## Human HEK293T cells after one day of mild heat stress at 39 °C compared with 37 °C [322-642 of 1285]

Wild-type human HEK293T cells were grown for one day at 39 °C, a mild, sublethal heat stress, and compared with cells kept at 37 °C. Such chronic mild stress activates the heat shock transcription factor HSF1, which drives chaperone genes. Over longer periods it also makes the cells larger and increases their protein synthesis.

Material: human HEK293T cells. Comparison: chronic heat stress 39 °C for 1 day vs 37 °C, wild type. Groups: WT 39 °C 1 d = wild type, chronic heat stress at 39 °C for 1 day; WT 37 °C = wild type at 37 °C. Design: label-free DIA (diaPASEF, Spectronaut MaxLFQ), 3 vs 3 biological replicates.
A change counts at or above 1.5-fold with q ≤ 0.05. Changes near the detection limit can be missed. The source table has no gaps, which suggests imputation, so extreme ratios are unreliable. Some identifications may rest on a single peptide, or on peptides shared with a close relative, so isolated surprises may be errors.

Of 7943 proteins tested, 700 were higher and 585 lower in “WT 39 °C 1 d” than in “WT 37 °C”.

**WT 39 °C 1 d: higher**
gene name,protein id,fold change,consistent replicates
ACBD7,Q8N6N7,2.2-fold,3/3
DACH1,Q9UI36,2.2-fold,3/3
ARMC7,Q9H6L4,2.2-fold,3/3
EIF2AK1,Q9BQI3,2.2-fold,3/3
PTTG1IP,P53801,2.2-fold,3/3
TERF1,P54274,2.1-fold,3/3
PPDPF,Q9H3Y8,2.1-fold,3/3
FBXO28,Q9NVF7,2.1-fold,3/3
PRR3,P79522,2.1-fold,3/3
HOXA13,P31271,2.1-fold,3/3
MEA1,Q16626,2.1-fold,3/3
CCDC71L,Q8N9Z2,2.1-fold,3/3
PTOV1,Q86YD1,2.1-fold,3/3
HOXC13,P31276,2.1-fold,3/3
MECOM,Q03112,2.1-fold,3/3
ARMCX3,Q9UH62,2.1-fold,3/3
ZNF503,Q96F45,2.1-fold,3/3
KIF23,Q02241,2.1-fold,3/3
BCL11A,Q9H165,2.1-fold,3/3
MEGF8,Q7Z7M0,2.1-fold,3/3
RACGAP1,Q9H0H5,2.1-fold,3/3
ZER1,Q7Z7L7,2.1-fold,3/3
MSANTD4,Q8NCY6,2.1-fold,3/3
PAIP2B,Q9ULR5,2.1-fold,3/3
FAM83D,Q9H4H8,2.1-fold,3/3
UBL5,Q9BZL1,2.1-fold,3/3
LRFN3,Q9BTN0,2.1-fold,3/3
NDFIP2,Q9NV92,2.1-fold,3/3
RRM2B,Q7LG56,2.1-fold,3/3
ZNF740,Q8NDX6,2.1-fold,3/3
LRRC8E,Q6NSJ5,2.1-fold,3/3
SFXN5,Q8TD22,2.1-fold,3/3
NARF,Q9UHQ1,2.1-fold,3/3
DNAJB1,P25685,2.1-fold,3/3
CDT1,Q9H211,2.1-fold,3/3
SAMD11,H7BY14,2.1-fold,3/3
ATF7,P17544,2.1-fold,3/3
FBXO38,Q6PIJ6,2.1-fold,3/3
LIN9,Q5TKA1,2.1-fold,3/3
GLYR1,Q49A26,2.1-fold,3/3
TBCD,I3L0V3,2.1-fold,3/3
DUSP14,O95147,2.1-fold,3/3
ART5,Q96L15,2-fold,3/3
CBX5,P45973,2-fold,3/3
DNAJB14,Q8TBM8,2-fold,3/3
GTSE1,Q9NYZ3,2-fold,3/3
ZNF217,O75362,2-fold,3/3
PWWP3A,Q2TAK8,2-fold,3/3
SLC25A44,Q96H78,2-fold,3/3
TCF12,Q99081,2-fold,3/3
SMARCD3,Q6STE5,2-fold,3/3
LIN37,Q96GY3,2-fold,3/3
PCDHGC3,Q9UN70,2-fold,3/3
ATAD2,Q6PL18,2-fold,3/3
SC5D,O75845,2-fold,3/3
HOXC10,Q9NYD6,2-fold,3/3
PLA2G15,Q8NCC3,2-fold,3/3
NCAM1,H7BYX6,2-fold,3/3
VMA12,Q8N511,2-fold,3/3
SCML2,Q9UQR0,2-fold,3/3
USP33,Q8TEY7,2-fold,3/3
AFF1,P51825,2-fold,3/3
ZFAND3,Q9H8U3,2-fold,3/3
TBX3,O15119,2-fold,3/3
ANTXR1,Q9H6X2,2-fold,3/3
DEPDC7,Q96QD5,2-fold,3/3
TWSG1,Q9GZX9,2-fold,3/3
HMGA2,P52926,2-fold,3/3
ZNF770,Q6IQ21,2-fold,3/3
DAPK1,P53355,2-fold,3/3
TMPPE,Q6ZT21,2-fold,3/3
PSRC1,Q6PGN9,2-fold,3/3
TMEM123,Q8N131,2-fold,3/3
HOXA10,P31260,2-fold,3/3
SUMF1,Q8NBK3,2-fold,3/3
NUSAP1,Q9BXS6,2-fold,3/3
CCNDBP1,O95273,2-fold,3/3
EXT2,Q93063,2-fold,3/3
TENM3,Q9P273,2-fold,3/3
ZMAT3,Q9HA38,2-fold,3/3
MBD1,Q9UIS9,2-fold,3/3
ABHD4,Q8TB40,1.9-fold,3/3
RBM19,Q9Y4C8,1.9-fold,3/3
MEAF6,Q9HAF1,1.9-fold,3/3
SPAG5,Q96R06,1.9-fold,3/3
RRP36,Q96EU6,1.9-fold,3/3
CACNA2D1,P54289,1.9-fold,3/3
ID2,Q02363,1.9-fold,3/3
ING4,Q9UNL4,1.9-fold,3/3
FAS,P25445,1.9-fold,3/3
PEDS1,A5PLL7,1.9-fold,3/3
APLP2,Q06481,1.9-fold,3/3
PHF10,Q8WUB8,1.9-fold,3/3
PEX13,Q92968,1.9-fold,3/3
KAT6B,Q8WYB5,1.9-fold,3/3
PLD3,Q8IV08,1.9-fold,3/3
BTN2A1,Q7KYR7,1.9-fold,3/3
DNTTIP1,Q9H147,1.9-fold,3/3
TCF3,P15923,1.9-fold,3/3
TFAP2C,Q92754,1.9-fold,3/3
SERINC1,Q9NRX5,1.9-fold,3/3
FGF2,P09038,1.9-fold,3/3
PHPT1,Q9NRX4,1.9-fold,3/3
UBE2S,Q16763,1.9-fold,3/3
TNFRSF10B,O14763,1.9-fold,3/3
USP11,P51784,1.9-fold,3/3
STAT2,P52630,1.9-fold,3/3
TSPAN3,O60637,1.9-fold,3/3
SLC1A3,P43003,1.9-fold,3/3
KLHDC2,Q9Y2U9,1.9-fold,3/3
KDM4B,O94953,1.9-fold,3/3
ZFHX4,Q86UP3,1.9-fold,3/3
KIFC1,Q9BW19,1.9-fold,3/3
GMNN,O75496,1.9-fold,3/3
DGCR8,Q8WYQ5,1.9-fold,3/3
SDF2,Q99470,1.9-fold,3/3
DAAM1,Q9Y4D1,1.9-fold,3/3
DDX28,Q9NUL7,1.9-fold,3/3
SLC25A21,Q9BQT8,1.9-fold,3/3
BCL2L2,Q92843,1.9-fold,3/3
MIDEAS,A0A1C7CYX1,1.9-fold,3/3
POC1A,Q8NBT0,1.9-fold,3/3
PRKAR1A,P10644,1.9-fold,3/3
HLA-DQB1,P01920,1.9-fold,3/3
SMTN,A0A087WVP4,1.9-fold,3/3
SLC25A36,Q96CQ1,1.9-fold,3/3
PKNOX1,P55347,1.9-fold,3/3
CISD2,Q8N5K1,1.9-fold,3/3
JAK1,P23458,1.9-fold,3/3
MDC1,Q14676,1.9-fold,3/3
SRFBP1,Q8NEF9,1.9-fold,3/3
OTUD5,Q96G74,1.9-fold,3/3
PCGF1,Q9BSM1,1.9-fold,3/3
hCG_2039718,K7EN88,1.9-fold,3/3
SLIT2,O94813,1.9-fold,3/3
PRKG1,Q13976,1.9-fold,3/3
NCOA5,Q9HCD5,1.9-fold,3/3
BTD,P43251,1.9-fold,3/3
ANLN,Q9NQW6,1.8-fold,3/3
CCDC8,Q9H0W5,1.8-fold,3/3
ASPM,Q8IZT6,1.8-fold,3/3
TUT1,Q9H6E5,1.8-fold,3/3
SUV39H1,O43463,1.8-fold,3/3
FRRS1,Q6ZNA5,1.8-fold,3/3
NUCKS1,Q9H1E3,1.8-fold,3/3
ZKSCAN8,Q15776,1.8-fold,3/3
BAG3,O95817,1.8-fold,3/3
TOPORS,Q9NS56,1.8-fold,3/3
SENP6,Q9GZR1,1.8-fold,3/3
NXF1,Q9UBU9,1.8-fold,3/3
IL6ST,P40189,1.8-fold,3/3
SECISBP2L,Q93073,1.8-fold,3/3
RAB9B,Q9NP90,1.8-fold,3/3
DNAJA1,P31689,1.8-fold,3/3
RIOK2,Q9BVS4,1.8-fold,3/3
KMT5A,Q9NQR1,1.8-fold,3/3
FAM200C,Q8IZ13,1.8-fold,3/3
HOXD13,P35453,1.8-fold,3/3
TICRR,Q7Z2Z1,1.8-fold,3/3
TM2D2,Q9BX73,1.8-fold,3/3

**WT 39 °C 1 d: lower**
gene,accession,fold change,consistent replicates
ZNF451,Q9Y4E5,2-fold,3/3
NCKIPSD,Q9NZQ3,2-fold,3/3
TMEM161A,Q9NX61,2-fold,3/3
CDKN2AIPNL,Q96HQ2,2-fold,3/3
NLN,Q9BYT8,2-fold,3/3
PYCR3,Q53H96,2-fold,3/3
GRAMD1A,Q96CP6,2-fold,3/3
REEP6,Q96HR9,2-fold,3/3
CORO1A,P31146,2-fold,3/3
DZIP3,Q86Y13,2-fold,3/3
NSUN6,Q8TEA1,2-fold,3/3
LENG9,Q96B70,2-fold,3/3
POLR3G,O15318,2-fold,3/3
CRAT,P43155,2-fold,3/3
CHKB,Q9Y259,2-fold,3/3
ASMTL,O95671,2-fold,3/3
BRSK2,Q8IWQ3,2-fold,3/3
PHYKPL,Q8IUZ5,2-fold,3/3
KIAA1549,Q9HCM3,2-fold,3/3
SLC37A4,O43826,2-fold,3/3
RAB4B,P61018,2-fold,3/3
LIMD2,Q9BT23,1.9-fold,3/3
ATRIP,Q8WXE1,1.9-fold,3/3
RTN4IP1,Q8WWV3,1.9-fold,3/3
YTHDC2,Q9H6S0,1.9-fold,3/3
NMRK1,Q9NWW6,1.9-fold,3/3
SLC2A3/SLC2A14,P11169,1.9-fold,3/3
ICAM5,Q9UMF0,1.9-fold,3/3
PKM,H3BR70,1.9-fold,3/3
KMT5C,Q86Y97,1.9-fold,3/3
MYO19,Q96H55,1.9-fold,3/3
TGM2,P21980,1.9-fold,3/3
ROGDI,Q9GZN7,1.9-fold,3/3
ARHGAP8,P85298,1.9-fold,3/3
KATNB1,Q9BVA0,1.9-fold,3/3
PLCD3,Q8N3E9,1.9-fold,3/3
MITD1,Q8WV92,1.9-fold,3/3
SUMF2,Q8NBJ7,1.9-fold,3/3
Mgu,P10746,1.9-fold,3/3
CLUH,A0A494C0R8,1.9-fold,3/3
VARS1,P26640,1.9-fold,3/3
G6PC3,Q9BUM1,1.9-fold,3/3
ARL6IP4,Q66PJ3,1.9-fold,3/3
CHD1L,Q86WJ1,1.9-fold,3/3
CES3,Q6UWW8,1.9-fold,3/3
DHPS,P49366,1.9-fold,3/3
ME1,P48163,1.9-fold,3/3
IRF3,Q14653,1.9-fold,3/3
IMPDH1,P20839,1.9-fold,3/3
NHERF2,Q15599,1.9-fold,3/3
CXorf38,Q8TB03,1.9-fold,3/3
CAMK1,Q14012,1.9-fold,3/3
PHKG2,P15735,1.9-fold,3/3
HACL1,Q9UJ83,1.9-fold,3/3
DYNC2H1,Q8NCM8,1.9-fold,3/3
MELTF,P08582,1.9-fold,3/3
KHK,P50053,1.9-fold,3/3
UAP1L1,Q3KQV9,1.9-fold,3/3
SH3GLB2,Q9NR46,1.9-fold,3/3
PIEZO1,Q92508,1.9-fold,3/3
HGH1,Q9BTY7,1.9-fold,3/3
ANKH,Q9HCJ1,1.8-fold,3/3
TMEM138,Q9NPI0,1.8-fold,3/3
MPND,Q8N594,1.8-fold,3/3
GTF2A1,P52655,1.8-fold,3/3
PRPH,P41219,1.8-fold,3/3
EEF2K,O00418,1.8-fold,3/3
IPO4,Q8TEX9,1.8-fold,3/3
TSPAN13,O95857,1.8-fold,3/3
CYBA,P13498,1.8-fold,3/3
KAZN,Q674X7,1.8-fold,3/3
ISYNA1,Q9NPH2,1.8-fold,3/3
ZDHHC24,Q6UX98,1.8-fold,3/3
LLGL1,Q15334,1.8-fold,3/3
POLD3,Q15054,1.8-fold,3/3
GUSB,P08236,1.8-fold,3/3
KYAT1,Q16773,1.8-fold,3/3
CAMKV,Q8NCB2,1.8-fold,3/3
DBN1,Q16643,1.8-fold,3/3
KCTD12,Q96CX2,1.8-fold,3/3
ALG14,Q96F25,1.8-fold,3/3
CDC45,O75419,1.8-fold,3/3
NDST1,P52848,1.8-fold,3/3
PFKP,Q01813,1.8-fold,3/3
IFT52,Q9Y366,1.8-fold,3/3
PRKAB2,O43741,1.8-fold,3/3
RASAL1,O95294,1.8-fold,3/3
RADX,Q6NSI4,1.8-fold,3/3
SETD4,Q9NVD3,1.8-fold,3/3
CUEDC1,Q9NWM3,1.8-fold,3/3
FUOM,A2VDF0,1.8-fold,3/3
MDP1,Q86V88,1.8-fold,3/3
MIPEP,Q99797,1.8-fold,3/3
MSRB2,Q9Y3D2,1.8-fold,3/3
MAPDA,Q6DHV7,1.8-fold,3/3
ERI1,Q8IV48,1.8-fold,3/3
LPIN3,Q9BQK8,1.8-fold,3/3
PARVB,Q9HBI1,1.8-fold,3/3
CDK16,Q00536,1.8-fold,3/3
TMEM165,Q9HC07,1.8-fold,3/3
PMS1,P54277,1.8-fold,3/3
PACSIN3,Q9UKS6,1.8-fold,3/3
DHRS11,Q6UWP2,1.8-fold,3/3
ZNF195,O14628,1.8-fold,3/3
STUB1,Q9UNE7,1.8-fold,3/3
MLXIP,Q9HAP2,1.8-fold,3/3
ALDOC,P09972,1.8-fold,3/3
DENND2B,P78524,1.8-fold,3/3
AIF1L,Q9BQI0,1.8-fold,3/3
COX18,Q8N8Q8,1.8-fold,3/3
ABCD4,O14678,1.8-fold,3/3
SYNGR2,O43760,1.8-fold,3/3
AACS,Q86V21,1.8-fold,3/3
DNPH1,O43598,1.8-fold,3/3
PIP4P2,Q8N4L2,1.8-fold,3/3
TTL,Q8NG68,1.8-fold,3/3
ACY1,Q03154,1.8-fold,3/3
RPS6KA4,O75676,1.8-fold,3/3
PATJ,Q8NI35,1.8-fold,3/3
FHIP1B,Q8N612,1.8-fold,3/3
PECR,Q9BY49,1.7-fold,3/3
NUDT1,P36639,1.7-fold,3/3
TMEM141,Q96I45,1.7-fold,3/3
CARMIL2,Q6F5E8,1.7-fold,3/3
DUS1L,Q6P1R4,1.7-fold,3/3
GTPBP10,A4D1E9,1.7-fold,3/3
PRMT9,Q6P2P2,1.7-fold,3/3
HSPG2,P98160,1.7-fold,3/3
TMED3,Q9Y3Q3,1.7-fold,3/3
B3GALT6,Q96L58,1.7-fold,3/3
COPS7A,Q9UBW8,1.7-fold,3/3
KLC3,Q6P597,1.7-fold,3/3
SLC20A2,Q08357,1.7-fold,3/3
PEX6,Q13608,1.7-fold,3/3
SCYL1,Q96KG9,1.7-fold,3/3
CDC42EP2,O14613,1.7-fold,3/3
RAB3A,P20336,1.7-fold,3/3
UNC119,Q13432,1.7-fold,3/3
MOCOS,Q96EN8,1.7-fold,3/3
RABGAP1L,B7ZAP0,1.7-fold,3/3
SEC24D,O94855,1.7-fold,3/3
SELENBP1,Q13228,1.7-fold,3/3
TSR1,Q2NL82,1.7-fold,3/3
FASTKD3,Q14CZ7,1.7-fold,3/3
ASL,P04424,1.7-fold,3/3
IFI30,P13284,1.7-fold,3/3
DYNC2I1,Q8WVS4,1.7-fold,3/3
ZWILCH,Q9H900,1.7-fold,3/3
STARD10,Q9Y365,1.7-fold,3/3
PNKP,Q96T60,1.7-fold,3/3
MRI1,Q9BV20,1.7-fold,3/3
SKIC2,Q15477,1.7-fold,3/3
TRIM71,Q2Q1W2,1.7-fold,3/3
NUDT12,Q9BQG2,1.7-fold,3/3
CRTAP,O75718,1.7-fold,3/3
PFKL,P17858,1.7-fold,3/3
FANCI,Q9NVI1,1.7-fold,3/3
ATR,Q13535,1.7-fold,3/3
POLD2,P49005,1.7-fold,3/3
SRA1,Q9HD15,1.7-fold,3/3
NTMT1,Q9BV86,1.7-fold,3/3